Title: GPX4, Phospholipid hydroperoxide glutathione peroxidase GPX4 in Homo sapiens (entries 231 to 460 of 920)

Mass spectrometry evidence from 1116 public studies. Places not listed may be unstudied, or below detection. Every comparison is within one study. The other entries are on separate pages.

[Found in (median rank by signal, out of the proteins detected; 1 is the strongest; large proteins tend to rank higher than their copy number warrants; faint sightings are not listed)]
* pancreatic tumor	no. 1400 of 5100 (4 studies, 980 to 2300)
* KGN cells	no. 1300 of 4200 (2 studies, 1200 to 1400)
* TEX cells	no. 1600 of 6800 (1 study)
* hematopoietic stem cells	no. 1200 of 3500 (1 study)
* thyroid	no. 900 of 2000 (2 studies, 860 to 950)
* cancer-associated fibroblasts	no. 1600 of 6700 (2 studies, 1500 to 1800)
* LOUCY cells	no. 1200 of 3600 (1 study)
* medulloblastoma	no. 1800 of 7700 (2 studies, 1600 to 1900)
* colorectal cancer organoid cells	no. 1400 of 4700 (2 studies, 1100 to 1600)
* MDA-MB-468 cells	no. 1600 of 6700 (3 studies, 1200 to 2100)
* colon submucosa/wall	no. 1100 of 3000 (1 study)
* adrenal gland	no. 1600 of 6300 (3 studies, 720 to 1700)
* ALL-SIL cells	no. 1200 of 3300 (1 study)
* liver	no. 1400 of 4700 (20 studies, middle half 1000 to 1700)
* type 1 skeletal muscle fibers	no. 880 of 1900 (1 study)
* tear fluid and conjunctival cells	no. 670 of 1100 (1 study)
* NCI-H23 cells	no. 1500 of 5400 (2 studies, 950 to 2000)
* endometrium	no. 1300 of 4000 (1 study)
* hepatocytes	no. 1200 of 3500 (7 studies, 890 to 1900)
* type 2 skeletal muscle fibers	no. 900 of 1900 (1 study)
* KARPAS-45 cells	no. 1200 of 3400 (1 study)
* melanoma	no. 1800 of 7300 (3 studies, 1200 to 1900)
* naive B cells	no. 1200 of 3300 (2 studies, 770 to 1600)
* honeycomb cyst airway	no. 1200 of 3500 (1 study)
* mammary epithelial and breast cancer cell lines	no. 1400 of 4300 (1 study)
* renal proximal tubular epithelial cells	no. 1800 of 7500 (1 study)
* epiretinal membrane	no. 700 of 1200 (1 study)
* muscle-tendon tissue	no. 1100 of 3000 (1 study)
* KBM-7 cells	no. 1800 of 7500 (1 study)
* occipital cortex	no. 1300 of 3800 (1 study)
* hepatocyte-like cells	no. 1200 of 3300 (1 study)
* pleura	no. 1600 of 5500 (1 study)
* HUVEC-CS cells	no. 1600 of 5900 (1 study)
* THP-1 macrophages	no. 1500 of 4800 (8 studies, middle half 1000 to 1900)
* limbal epithelial stem cells	no. 1400 of 4100 (1 study)
* skeletal muscle fibers	no. 940 of 2000 (6 studies, 760 to 1400)
* mesenchymal stem cells	no. 1500 of 4800 (4 studies, 540 to 1500)
* HAP1 cells	no. 1800 of 7100 (10 studies, middle half 1300 to 1900)
* medulloblastoma tumor	no. 1900 of 8300 (1 study)
* giant cell tumor of bone cells	no. 1800 of 7000 (1 study)
* ventricular zone	no. 1100 of 2600 (1 study)
* SK-N-SH cells (Homo sapiens with Severe acute respiratory syndrome coronavirus 2)	no. 1500 of 4600 (1 study)
* QH cells	no. 1300 of 3500 (1 study)
* skeletal muscle	no. 1000 of 2200 (15 studies, middle half 860 to 1100)
* 143B cells	no. 1400 of 4500 (1 study)
* skin	no. 1300 of 3400 (9 studies, middle half 1100 to 1600)
* cardiac fibroblasts	no. 1200 of 3200 (2 studies, 1000 to 1400)
* breast tumor	no. 1400 of 4100 (7 studies, 1300 to 1800)
* renal proximal tubular epithelial cells (Homo sapiens with BK polyomavirus)	no. 1900 of 7500 (1 study)
* blood platelets	no. 1100 of 2600 (4 studies, 720 to 1900)
* occipital artery	no. 1400 of 4200 (1 study)
* heart left ventricle	no. 1400 of 4300 (4 studies, 630 to 1700)
* BT-549 cells	no. 1700 of 5900 (4 studies, 840 to 2400)
* cholangiocytes	no. 1900 of 7500 (1 study)
* trophoblast stem cells	no. 1600 of 5200 (2 studies, 1100 to 2100)
* hippocampal graft (Homo sapiens with Mus musculus)	no. 1900 of 7600 (1 study)
* induced neurons	no. 1800 of 6700 (4 studies, 1700 to 2800)
* SU-DIPGXIII cells	no. 1100 of 2600 (1 study)
* nasal secretions	no. 820 of 1400 (1 study)
* skull	no. 1600 of 5100 (1 study)
* SQ20B cells	no. 1300 of 3200 (1 study)
* seminal vesicle	no. 950 of 1800 (1 study)
* frontal lobe	no. 1200 of 3000 (1 study)
* pancreatic islets	no. 1500 of 4700 (3 studies, 1100 to 1800)
* bone marrow leukemic blasts	no. 1100 of 2200 (1 study)
* LM2 cells	no. 2000 of 7400 (1 study)
* epithelial cells	no. 1200 of 2900 (1 study)
* RCC4 cells	no. 1800 of 6300 (1 study)
* tonsil	no. 1400 of 3600 (2 studies, 880 to 1900)
* lung airway cells	no. 880 of 1500 (1 study)
* thyroid gland	no. 1500 of 4100 (2 studies, 1200 to 1700)
* myocardium	no. 1200 of 2800 (1 study)
* lung	no. 1300 of 3200 (8 studies, middle half 1200 to 1400)
* kidney organoids	no. 1400 of 3800 (2 studies, 1400 to 1500)
* SK-MEL-28 cells	no. 2400 of 11000 (1 study)
* tumor-associated macrophages	no. 1600 of 4700 (2 studies, 1000 to 2100)
* stem cell-derived cerebral organoids	no. 1700 of 5600 (1 study)
* trophectoderm-like cells	no. 2200 of 8600 (1 study)
* bone marrow mesenchymal progenitor cells	no. 1400 of 3500 (1 study)
* blood neutrophils	no. 1400 of 3500 (10 studies, middle half 860 to 1800)
* conventional CD4+ T cells	no. 1300 of 3000 (1 study)
* left ventricle myocardium	no. 1200 of 2700 (3 studies, 400 to 1400)
* myotubes	no. 1600 of 4800 (1 study)
* MM6 cells	no. 1800 of 5900 (1 study)
* low-density neutrophils	no. 1300 of 3100 (1 study)
* N/TERT keratinocytes	no. 1600 of 4700 (1 study)
* astrocytes	no. 1500 of 4000 (3 studies, 1500 to 2100)
* CD3+ T cells	no. 1300 of 3100 (1 study)
* CD4+ CAR-T cells	no. 1700 of 5100 (1 study)
* ChiPS4 cells	no. 1500 of 3900 (1 study)
* high-grade glioma	no. 1400 of 3500 (2 studies, 1300 to 1400)
* Hs 578T cells	no. 1800 of 5600 (2 studies, 1700 to 1800)
* olfactory mucosa	no. 1400 of 3300 (1 study)
* pancreatic β-like cell spheroids	no. 1200 of 2400 (1 study)
* ME-1 cells	no. 1800 of 5800 (1 study)
* cortical organoids	no. 1700 of 4900 (4 studies, 830 to 3400)
* Flp-In T-REx 293 cells	no. 2200 of 8300 (1 study)
* neuroblastoma cells	no. 1500 of 3800 (1 study)
* THP-1 cells	no. 1800 of 5500 (14 studies, middle half 1600 to 2200)
* coronary artery smooth muscle cells	no. 1400 of 3600 (2 studies, 1300 to 1600)
* brain microvascular endothelial cells	no. 1700 of 4900 (5 studies, 1300 to 2500)
* K562 cells	no. 1900 of 6200 (20 studies, middle half 1300 to 2700)
* dermal lymphatic endothelial cells	no. 1600 of 4600 (1 study)
* bronchial epithelial cells (Homo sapiens with Severe acute respiratory syndrome coronavirus 2)	no. 1800 of 5400 (1 study)
* induced pluripotent stem cells	no. 2100 of 7700 (14 studies, middle half 2000 to 2300)
* patient-derived tumoroids	no. 2000 of 6600 (1 study)
* astrocytes (Homo sapiens with Severe acute respiratory syndrome coronavirus 2)	no. 1800 of 5600 (1 study)
* iPSC-derived midbrain dopaminergic neurons	no. 2000 of 6800 (2 studies, 1900 to 2200)
* aortic smooth muscle cells	no. 1800 of 5300 (1 study)
* iPSC-derived endothelial cells	no. 2000 of 6700 (1 study)
* MCF-7 cells	no. 1800 of 5400 (21 studies, middle half 1600 to 2300)
* cancer cell lines	no. 2000 of 6900 (2 studies, 1800 to 2300)
* placenta barrier model	no. 2100 of 7000 (1 study)
* PEER cells	no. 1400 of 3400 (1 study)
* Flp-In 293 cells	no. 2200 of 7700 (1 study)
* colon	no. 1600 of 4300 (6 studies, 620 to 2600)
* intermediate monocytes	no. 1600 of 4100 (1 study)
* luminal progenitor cells	no. 1900 of 5800 (1 study)
* H9 embryonic stem cells	no. 1700 of 4600 (1 study)
* urinary bladder	no. 1400 of 3100 (2 studies, 580 to 2200)
* H460 cells	no. 2000 of 6500 (1 study)
* astrocytes (Homo sapiens with Human immunodeficiency virus 1 with Severe acute respiratory syndrome coronavirus 2)	no. 1900 of 5600 (1 study)
* pluripotent stem cells	no. 1900 of 5600 (1 study)
* peripheral blood leukemia cells	no. 1900 of 5600 (3 studies, 1900 to 2400)
* SK-MEL-239 cells	no. 1700 of 4700 (1 study)
* embryonic stem cells	no. 2100 of 7200 (5 studies, 980 to 3300)
* peripheral blood leukocytes	no. 1600 of 4100 (1 study)
* HMEC-1 cells	no. 1500 of 3300 (1 study)
* MM.1S cells	no. 2000 of 6400 (6 studies, 1200 to 3400)
* SH-SY5Y cells	no. 2300 of 8000 (10 studies, middle half 1600 to 2900)
* HBEC3-KT cells	no. 1700 of 4600 (1 study)
* parietal cortex	no. 1500 of 3700 (1 study)
* neural stem cell spheroids	no. 1300 of 2600 (1 study)
* AGS cells	no. 1900 of 5300 (3 studies, 1600 to 2200)
* umbilical cord blood	no. 1200 of 2200 (1 study)
* bronchial epithelial cells (Homo sapiens with Severe acute respiratory syndrome-related coronavirus)	no. 1900 of 5400 (1 study)
* HK-2 cells	no. 1800 of 4600 (2 studies, 1100 to 2400)
* bone marrow mesenchymal stem cells	no. 1700 of 4400 (2 studies, 1200 to 2200)
* THP-1 cells (Homo sapiens with Semliki Forest virus)	no. 1800 of 4900 (1 study)
* trigeminal ganglion	no. 1200 of 2300 (1 study)
* BEAS-2B cells	no. 1900 of 5100 (2 studies, 900 to 2800)
* lung tumor	no. 1800 of 4700 (5 studies, 1200 to 1900)
* skin fibroblasts	no. 1700 of 4500 (6 studies, 480 to 2000)
* U2OS cells	no. 2100 of 6400 (13 studies, middle half 1900 to 2800)
* JeKo-1 cells	no. 1900 of 5500 (1 study)
* NT2 cells	no. 2000 of 6100 (2 studies, 1500 to 2600)
* MCF10A cells	no. 2100 of 6800 (6 studies, 1300 to 3800)
* Burkitt lymphoma tumor	no. 1800 of 4900 (1 study)
* iPSC-derived astrocytes	no. 2200 of 6800 (4 studies, 1500 to 3100)
* meninges	no. 1400 of 2800 (2 studies, 730 to 2000)
* podocytes	no. 1400 of 2700 (2 studies, 1300 to 1400)
* ileum	no. 1600 of 3500 (1 study)
* MAST109 cells	no. 2500 of 8700 (1 study)
* imBMEP-A cells	no. 1600 of 3500 (1 study)
* MFM223 and MDA-MB-231 cells	no. 2200 of 6900 (1 study)
* hTERT RPE-1 cells	no. 2200 of 7100 (3 studies, 1900 to 4400)
* cortical plate	no. 1400 of 2600 (1 study)
* regulatory T cells	no. 1500 of 3100 (1 study)
* fibroblasts	no. 1800 of 4700 (5 studies, 1500 to 5200)
* H1299 cells	no. 2300 of 7300 (3 studies, 2000 to 4700)
* Mast97 cells	no. 2500 of 8700 (1 study)
* tumor interstitial fluid	no. 1300 of 2200 (1 study)
* BT-474 cells	no. 2100 of 6100 (3 studies, 1000 to 2400)
* sputum	no. 1400 of 2600 (1 study)
* dermal microvascular endothelial cells	no. 2200 of 6700 (2 studies, 2200 to 2300)
* DLD-1 cells	no. 2500 of 8100 (2 studies, 2000 to 2900)
* internal thoracic artery endothelial cells	no. 1500 of 3000 (1 study)
* SIG-M5 cells	no. 2100 of 5800 (1 study)
* skin organoid epidermis	no. 2300 of 7100 (1 study)
* AsPC-1 cells	no. 2200 of 6700 (1 study)
* proximal tubular epithelial cells	no. 2200 of 6400 (1 study)
* SCC61 cells	no. 1600 of 3300 (1 study)
* Kasumi-1 cells	no. 1800 of 4500 (3 studies, 1100 to 1900)
* jejunal enteroids	no. 2300 of 6700 (1 study)
* lymphoma cell lines	no. 2600 of 9100 (1 study)
* RD cells	no. 2400 of 7700 (2 studies)
* DKFZ-BT66 cells	no. 2100 of 5700 (1 study)
* OECM-1 cells	no. 2300 of 6700 (1 study)
* pancreatic cancer cells	no. 2100 of 5900 (2 studies, 1800 to 2400)
* small airway	no. 1400 of 2600 (1 study)
* EGI-1 cells	no. 2100 of 5800 (1 study)
* KCNR cells	no. 2600 of 8700 (1 study)
* embryoid bodies	no. 2400 of 7200 (1 study)
* ovarian carcinoma	no. 1800 of 4400 (1 study)
* oral squamous cell carcinoma	no. 1900 of 4600 (1 study)
* CD8+ T cells	no. 1400 of 2600 (3 studies, 770 to 1700)
* bronchial epithelial cells	no. 1900 of 4600 (2 studies, 1800 to 2000)
* exocrine pancreas	no. 2100 of 5800 (2 studies, 1900 to 2300)
* hepatocyte spheroids	no. 1600 of 3200 (3 studies, 1300 to 1700)
* T cells	no. 1600 of 3500 (6 studies, 590 to 2700)
* H1792 cells	no. 1500 of 2900 (1 study)
* SeAx cells	no. 1600 of 3500 (1 study)
* OPM-2 cells	no. 2500 of 8100 (1 study)
* AML cells	no. 2100 of 5800 (4 studies, 1700 to 2900)
* CD34+ bone marrow cells	no. 1800 of 4100 (1 study)
* OE19 cells	no. 1600 of 3200 (1 study)
* iPSC-derived podocytes	no. 1600 of 3400 (1 study)
* T-REx-293 cells	no. 2400 of 7100 (2 studies, 1700 to 3100)
* CD4+ T cells	no. 2500 of 7700 (3 studies, 1200 to 3200)
* CD8+ T cell clones	no. 1500 of 2800 (1 study)
* iPSC-derived cardiomyocyte differentiation culture	no. 1900 of 4400 (1 study)
* SNU-387 cells	no. 2300 of 6300 (2 studies, 2100 to 2400)
* articular chondrocytes	no. 2400 of 7200 (1 study)
* neuroepithelial stem cells	no. 1600 of 3200 (1 study)
* cartilage chondrocytes	no. 1600 of 3100 (1 study)
* paraganglioma	no. 1700 of 3500 (1 study)
* head and neck squamous cell carcinoma tumor	no. 2800 of 9200 (1 study)
* uterine fluid	no. 1400 of 2400 (1 study)
* Caki-1 cells	no. 1300 of 2200 (1 study)
* colorectal tumor	no. 1800 of 4000 (5 studies, 1200 to 2500)
* TT cells	no. 2600 of 8100 (1 study)
* PL-21 cells	no. 2200 of 5700 (1 study)
* amnion	no. 1300 of 2100 (1 study)
* thymus	no. 1600 of 3100 (1 study)
* 3D bone model	no. 1700 of 3300 (1 study)
* A-498 cells	no. 2500 of 7400 (1 study)
* HCT-15 cells	no. 2100 of 5400 (1 study)
* pancreas	no. 2000 of 4500 (5 studies, 1500 to 2200)
* HSMM-C3 cells	no. 1900 of 4100 (1 study)
* skeletal muscle myotubes	no. 1700 of 3400 (2 studies, 1500 to 1900)
* pluripotent stem cell-derived neurons	no. 1900 of 4100 (1 study)
* SNU-423 cells	no. 2400 of 6600 (1 study)
* peripheral blood AML blasts	no. 2200 of 5500 (1 study)
* U251 cells	no. 2200 of 5400 (3 studies, 1800 to 2200)
* bile duct	no. 2000 of 4600 (1 study)
* valve interstitial cells	no. 2600 of 7600 (1 study)
* LNCaP AI cells	no. 2400 of 6700 (1 study)
* Panc-1 cells	no. 2400 of 6600 (5 studies, 1400 to 4200)
* infrarenal aorta	no. 1400 of 2300 (1 study)
* MNT-1 cells	no. 2300 of 5800 (2 studies, 2000 to 2500)